== LPA 20:0 ==

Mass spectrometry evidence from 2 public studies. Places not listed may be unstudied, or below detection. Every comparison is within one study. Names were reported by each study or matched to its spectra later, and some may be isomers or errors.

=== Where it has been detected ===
- Neuro2A cells (Mus musculus) | 1 study
- cultured cells (Mycoplasma mycoides) | 1 study

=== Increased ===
- TMEM120A expression vs mock vector, in mouse Neuro2A Piezo1-knockout cells transiently transfected with a plasmid: 3.2× (n=3)